== RFX7 DNA-binding protein RFX7, Homo sapiens ==

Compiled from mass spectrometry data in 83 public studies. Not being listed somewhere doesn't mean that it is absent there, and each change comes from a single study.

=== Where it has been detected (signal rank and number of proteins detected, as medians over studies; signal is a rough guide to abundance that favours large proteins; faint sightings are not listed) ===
iPSC-derived cardiac cells: rank 2900 of 6800 (1 study)
D283 Med cells: rank 3400 of 9600 (1 study)
HaCaT cells (Homo sapiens with Human alphaherpesvirus 1): rank 3000 of 6600 (1 study)
SW620 cells: rank 3400 of 7900 (1 study)
HaCaT cells: rank 3200 of 6600 (1 study)
RC-K8 cells: rank 3600 of 7800 (1 study)
heart left ventricle: rank 3000 of 5500 (1 study)
HMy2.C1R cells: rank 4000 of 7700 (1 study)
Jurkat cells: rank 4100 of 8100 (2 studies, 2300 to 5800)
KYSE-270 cells: rank 4200 of 8300 (1 study)
A549 cells (Homo sapiens with Influenza A virus): rank 3500 of 5600 (1 study)
CD34+ hematopoietic stem/progenitor cells: rank 4200 of 7000 (1 study)
HCT116 cells: rank 4900 of 9100 (2 studies, 2300 to 7400)
BE(2)-C cells: rank 4400 of 7400 (1 study)
HEK293T cells: rank 4500 of 7300 (4 studies, 3300 to 7000)
SH-SY5Y cells: rank 4900 of 8400 (3 studies, 3300 to 5700)
Flp-In T-REx 293 cells: rank 4900 of 8300 (1 study)
KBM-7 cells: rank 4800 of 7500 (1 study)
HAP1 cells: rank 5000 of 8100 (2 studies, 4900 to 5100)
TEX cells: rank 4600 of 6800 (1 study)
GSC456 glioblastoma stem cells: rank 4900 of 7000 (1 study)
U2OS cells: rank 5200 of 8000 (1 study)
K562 cells: rank 5200 of 7900 (2 studies, 5100 to 5300)
A2780 cells: rank 5100 of 7300 (1 study)
SEM cells: rank 5400 of 8100 (1 study)
embryonic stem cells: rank 5700 of 9000 (1 study)
Huh7 cells: rank 6400 of 11000 (1 study)
NALM-6 cells: rank 5600 of 8100 (1 study)
MAST109 cells: rank 5800 of 8700 (1 study)
Mast97 cells: rank 5800 of 8700 (1 study)
JJN-3 cells: rank 5700 of 8400 (1 study)
HEK293 cells: rank 5900 of 8700 (1 study)
1321N1 cells: rank 7300 of 11000 (1 study)
LS180 cells: rank 7500 of 11000 (1 study)

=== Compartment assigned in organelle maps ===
nucleus: NCI-H1568 cells, NCI-H1975 cells, NCI-H2009 cells, NCI-H727 cells
nucleosol: HCC827 cells, MCF7 cells, NCI-H322 cells

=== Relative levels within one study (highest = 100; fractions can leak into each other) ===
LCC2 cells 100, MCF7 cells 75, HCC1569 cells 74, BT-549 cells 70, down to HCC1937 cells 53
CAL-51 cells 100, MCF7 cells 54, BT-20 cells 47, MDA-MB-157 cells 47, down to HCC1419 cells 30
MDA-MB-453 cells 100, HCC1599 cells 34, BT-549 cells 33, HCC1937 cells 29, down to MDA-MB-231 cells 24
KYSE-270 cells 100, TT cells 21, SU.86.86 cells 7
fractions of neural stem cells: nucleus 100, whole 27, cytosol 18
MOLM-16 cells 100, NOMO-1 cells 32, K562 cells 28

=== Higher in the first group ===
cultured human cells (FamC set) | Torin vs DMSO | 1.3× (n=4)
immortalized human KM155C25 skeletal muscle satellite cells | differentiation day 1 (24 h) vs proliferating myoblasts (day -1) | 1.3× (n=3)
human MCF7 breast cancer cells | long-term estrogen-deprived (LTED) vs parental, both serum-starved and unstimulated | 1.8× (n=3)

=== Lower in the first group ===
human A549-ACE2 cells | SARS-CoV-2 infection (24 h) vs uninfected | 1.3× (n=2)
human Calu-3 cells | SARS-CoV-2 infection (24 h) vs mock | 1.7× (n=3)
embryoid bodies differentiated from human H9 embryonic stem cells vs human H9 embryonic stem cells | embryoid body differentiation vs undifferentiated stem cells | 1.6× (n=3)
human HCCLM3 hepatocellular carcinoma cells | TGFB1 (10 ng/mL, 48 h) vs untreated | 17× (n=3)
human HCT116 cells with auxin-inducible degron-tagged UPF1 | auxin-induced UPF1 depletion (15 h) vs DMSO | 1.8× (n=5)
human HCT116 cells with auxin-inducible degron-tagged UPF1 | auxin-induced UPF1 depletion (18 h) vs DMSO | 2.1× (n=5)
human HCT116 cells with auxin-inducible degron-tagged UPF1 | auxin-induced UPF1 depletion (24 h) vs DMSO | 2.2× (n=4)
human HepG2 hepatoma cells | diclofenac plus interleukin-6 vs interleukin-6 alone | 2× (n=3)
human HepG2 hepatoma cells | acetaminophen vs DMSO vehicle | 1.7× (n=3)
human HepG2 hepatoma cells | diclofenac vs DMSO vehicle | 2.3× (n=3)
human hiPSC-derived Ngn2-induced neurons vs human hiPSCs | Ngn2-induced neurons (18 days) vs hiPSCs | 2.8× (n=2)
day-12 induced neurons derived from human H9 embryonic stem cells | Torin vs untreated, in quintuple ER-phagy receptor knockout | 1.3× (n=3)
human KOLF2.1J iPSCs differentiated into neurons in culture | day 10 of neuronal differentiation vs undifferentiated iPSCs | 3.8× (n=5)
human KOLF2.1J iPSCs differentiated into neurons in culture | day 21 of neuronal differentiation vs undifferentiated iPSCs | 2.4× (n=5)
human KOLF2.1J iPSCs differentiated into neurons in culture | day 28 of neuronal differentiation vs undifferentiated iPSCs | quantified only in day 0 (n=5)
human Ff-I01 iPSCs differentiated into hepatocyte-like cells in 2D culture | day 4 of differentiation vs day 0 iPSCs | 4× (n=2)
human Ff-I01 iPSCs differentiated into hepatocyte-like cells in 2D culture | day 7 of differentiation vs day 0 iPSCs | 2.5× (n=3)
human Ff-I01 iPSCs differentiated into hepatocyte-like cells in 2D culture | day 11 of differentiation vs day 0 iPSCs | 2.8× (n=3)
human Ff-I01 iPSCs differentiated into hepatocyte-like cells in 2D culture | day 21 of differentiation vs day 0 iPSCs | 4.5× (n=3)
human K562 chronic myeloid leukemia cells and their imatinib-resistant derivative ImR | imatinib-resistant ImR vs parental K562, both drug-free | 1.4× (n=4)
human LNCaP cells | compound T (48 h) vs DMSO | 2× (n=3)
human MCF7 breast cancer cells | tamoxifen-resistant (TAMR) vs parental, both serum-starved and unstimulated | 2.3× (n=3)
human MOLM-14 acute myeloid leukemia cells | crenolanib plus HPI-1 combination vs DMSO control | 1.4× (n=3)
human NCI-H660 cells | compound T (48 h) vs DMSO | 2× (n=3)
human SH-SY5Y neuroblastoma cells | FT671 vs DMSO, undifferentiated | 2.2× (n=3)
human SW1222 colorectal cancer cells | hypoxia vs normoxia, both at pH 6.4 | 2.5× (n=3)
human SW1222 colorectal cancer cells | acidic pH 6.4 vs pH 7.4, both in hypoxia | 2.7× (n=3)
human SW620 colorectal adenocarcinoma cells vs human SW480 colorectal adenocarcinoma cells | SW620 vs SW480 cells | 1.3× (n=3)
PMA-differentiated human THP-1 macrophages | MVA infection (12 h) vs mock-infected (12 h) | 1.8× (n=2)
PMA-differentiated human THP-1 macrophages | MVA infection with cytosine arabinoside (12 h) vs mock-infected (12 h) | 1.6× (n=2)

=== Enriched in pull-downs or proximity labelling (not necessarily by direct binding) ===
anti-HA pull-downs from human cultured cells arrested in mitosis with nocodazole and treated with BI-2536 | PLK1-3HA pull-down vs control pull-down | quantified only in PLK1-3HA (n=6)
streptavidin pull-downs from human HEK293T cells transiently expressing BirA* fusion proteins | BirA*-PHF21A pull-down vs BirA*-NLS | 2.7× (n=3)
streptavidin pull-downs of biotinylated proteins from human HEK293T cells expressing BioID-Myc constructs | BioID-Myc-EYA4 pull-down vs BioID-Myc alone | 8.8× (n=4)
streptavidin pull-downs of biotinylated proteins from human HEK293T cells expressing miniTurbo fusions | MAFG miniTurbo pull-down (DMSO) vs NLS-miniTurbo control | quantified only in MAFG DMSO (n=2)
streptavidin pull-downs of biotinylated proteins from human HEK293T cells expressing miniTurbo fusions | ZNF746 miniTurbo pull-down (DMSO) vs NLS-miniTurbo control | quantified only in ZNF746 DMSO (n=3)
DNA-bait pull-downs from extracts of human acute leukemia cells | wild-type promoter bait vs mutated promoter bait | 4.6× (n=4)
streptavidin pull-downs of biotinylated proteins from human MRC-5/hTERT lung fibroblasts expressing TurboID fusions | IRF9-TurboID vs TurboID-GFP, both with IFN-α2 for 120 min | quantified only in IRF9 120 min (n=3)
DNA affinity pull-downs from nuclear extracts of human U2OS cells treated with Nutlin-3a, using the PDCD4 promoter probe | wild-type PDCD4 promoter probe vs X-box deletion mutant probe | 14× (n=4)
streptavidin pull-downs from human U2OS Flp-In T-REx cells expressing TurboID fusions, induced with tetracycline for 24 h | TurboID-Δ133p53β pull-down vs TurboID alone | quantified only in Δ133p53β (n=3)

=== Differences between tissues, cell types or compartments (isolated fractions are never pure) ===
Homo sapiens CD4+ T cells | nucleus vs cytosol, resting cells | 2.8× higher (n=3)
human neural stem cells | nucleus vs whole cell input | 3.3× higher (n=4)
human neural stem cells | nucleus vs cytosol | 4.9× higher (n=4)

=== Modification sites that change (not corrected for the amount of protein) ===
K1059 acetylation (Q2KHR2): human HAP1 cells | MS-275 (3 µM, 24 h) vs untreated | 1.3× lower (n=3)
K1059 acetylation (Q2KHR2): human HAP1 cells | HDAC3 knockout with catalytically inactive HDAC3 vs wild type | 2× lower (n=3)
K698 acetylation (Q2KHR2): human HAP1 cells | MS-275 (3 µM, 24 h) vs untreated | 1.5× lower (n=3)
K698 acetylation (Q2KHR2): human HAP1 cells | HDAC3 knockout with catalytically inactive HDAC3 vs wild type | 1.6× lower (n=3)
S1125 phosphorylation (Q2KHR2): human cardiac myocytes (HCM) in culture | 10% serum (10 min) vs untreated | 1.9× higher (n=4)
S1125 phosphorylation (Q2KHR2): FACS-sorted erythroid cells from in vitro differentiation of human CD34+ hematopoietic stem and progenitor cells | orthochromatic stage vs polychromatophilic stage | 3.6× lower (n=4)
S1166 phosphorylation (Q2KHR2): human OVCAR5 ovarian cancer cells | cisplatin for 24 h vs untreated, V5-CT45 cells | 2.3× higher (n=4)
S1168 phosphorylation (Q2KHR2): human OVCAR5 ovarian cancer cells | cisplatin for 24 h vs untreated, V5-CT45 cells | 2.2× higher (n=4)
S1178 phosphorylation (Q2KHR2): human 5637 bladder cancer cells | hypoxia and glucose deprivation vs normoxia and glucose-replete | quantified only in 5637 normoxia (n=3)
S1178 phosphorylation (Q2KHR2): human cardiac myocytes (HCM) in culture | 10% serum (10 min) vs untreated | 2.5× higher (n=4)
S1178 phosphorylation (Q2KHR2): human OVCAR5 ovarian cancer cells | cisplatin for 24 h vs untreated, V5-CT45 cells | 2.1× lower (n=4)
S1178 phosphorylation (Q2KHR2): human RPE1 epithelial cells | DYRK1B-SFB overexpression (doxycycline, 36 h) vs DYRK1B control line | 1.8× higher (n=2)
S1178 phosphorylation (Q2KHR2): human SW-480 colorectal adenocarcinoma cells | LB-100 (4 µM, 12 h) vs untreated | 1.6× lower (n=4)
S1178 phosphorylation (Q2KHR2): human U2OS cells | thapsigargin (1 h) vs DMSO control | 2.3× lower (n=4)
S1178 phosphorylation (Q2KHR2): human U2OS cells | thapsigargin with PERK inhibitor (2 h) vs thapsigargin alone (1 h) | 2.9× higher (n=4)
S1225 phosphorylation (Q2KHR2): human HaCaT cells | 10% serum (10 min) vs untreated | 1.6× higher (n=4)
S1225 phosphorylation (Q2KHR2): human RPE-1 retinal pigment epithelial cells | kinase-dead DYRK1A(K188R)-SFB vs wild-type DYRK1A-SFB overexpression | 1.5× lower (n=4)
S299 phosphorylation (Q2KHR2): human A549 cells | HBSS starvation (1 h) vs fed DMEM | 1.6× lower (n=6)
S299 phosphorylation (Q2KHR2): human NCI-H358 lung cancer cells | MRTX1257 (72 h) vs DMSO | 1.4× higher (n=4)
S322 phosphorylation (Q2KHR2): human RPE-1 retinal pigment epithelial cells | DYRK1A(WT)-SFB overexpression vs parental | 1.5× higher (n=4)
S322 phosphorylation (Q2KHR2): human RPE-1 retinal pigment epithelial cells | kinase-dead DYRK1A(K188R)-SFB vs wild-type DYRK1A-SFB overexpression | 1.3× lower (n=4)
S381 phosphorylation (A0A669KBM4): human pluripotent stem cells differentiating into cerebral organoids | 4 days vs 0 min of differentiation | 1.6× higher (n=4)
S381 phosphorylation (A0A669KBM4): human pluripotent stem cells differentiating into cerebral organoids | 8 days vs 0 min of differentiation | 1.7× higher (n=4)
S418 phosphorylation (Q2KHR2): human BL-2 Burkitt lymphoma cells | 30 min anti-IgM stimulation vs unstimulated, both with DMSO solvent | 1.4× lower (n=2)
S418 phosphorylation (Q2KHR2): human cardiac myocytes (HCM) in culture | 10% serum (10 min) vs untreated | 5.3× higher (n=4)
S418 phosphorylation (Q2KHR2): human NCI-H358 lung cancer cells | MRTX1257 (72 h) vs DMSO | 1.8× higher (n=4)
S418 phosphorylation (Q2KHR2): human ML-1 cells | 10% serum (10 min) vs untreated | 3.5× higher (n=4)
S418 phosphorylation (Q2KHR2): human OVCAR5 ovarian cancer cells | cisplatin for 24 h vs untreated, V5-CT45 cells | 2× higher (n=4)
S418 phosphorylation (Q2KHR2): human RPE1 epithelial cells | DYRK1B-SFB overexpression (doxycycline, 36 h) vs DYRK1B control line | 1.5× higher (n=2)
S418 phosphorylation (Q2KHR2): human RPE-1 retinal pigment epithelial cells | DYRK1A(WT)-SFB overexpression vs parental | 1.6× lower (n=4)
S418 phosphorylation (Q2KHR2): human RPE-1 retinal pigment epithelial cells | kinase-dead DYRK1A(K188R)-SFB vs wild-type DYRK1A-SFB overexpression | 1.7× higher (n=4)
S454 phosphorylation (Q2KHR2): human BL-2 Burkitt lymphoma cells | 30 min anti-IgM stimulation vs unstimulated, both with DMSO solvent | 1.4× lower (n=2)
S661 phosphorylation (Q2KHR2): human RPE-1 retinal pigment epithelial cells | DYRK1A(WT)-SFB overexpression vs parental | 1.4× lower (n=4)
S661 phosphorylation (Q2KHR2): human RPE-1 retinal pigment epithelial cells | kinase-dead DYRK1A(K188R)-SFB vs wild-type DYRK1A-SFB overexpression | 1.4× higher (n=4)
S773 phosphorylation (Q2KHR2): human HaCaT cells | 10% serum (10 min) vs untreated | 9.6× higher (n=4)
T1122 phosphorylation (Q2KHR2): human cardiac myocytes (HCM) in culture | 10% serum (10 min) vs untreated | 1.9× higher (n=4)
T1122 phosphorylation (Q2KHR2): human U251 glioblastoma cells | 10 µM L41 (72 h) vs untreated | 2.3× lower (n=4)
T448 and/or S455 phosphorylation (Q2KHR2): human Jurkat T cells | activation for 6 h vs unstimulated | 1.9× lower (n=3)
T448 and/or S455 phosphorylation (Q2KHR2): human Jurkat T cells | activation for 18 h vs unstimulated | 2× lower (n=3)
T564 phosphorylation (Q2KHR2): human cardiac myocytes (HCM) in culture | 10% serum (10 min) vs untreated | 6.1× higher (n=4)
T564 phosphorylation (Q2KHR2): human ML-1 cells | 10% serum (10 min) vs untreated | 15× higher (n=4)
T988 phosphorylation (Q2KHR2): human HaCaT cells | 10% serum (10 min) vs untreated | 1.7× higher (n=4)
T988 phosphorylation (Q2KHR2): human Jurkat T cells | activation for 6 h vs unstimulated | 2.5× lower (n=3)
T988 phosphorylation (Q2KHR2): human skin-derived mast cells cultured from skin | SCF (30 min) vs untreated | 1.8× higher (n=3)
T988 phosphorylation (Q2KHR2): human skin-derived mast cells cultured from foreskin tissue | SCF (30 min) vs untreated | 1.8× higher (n=3)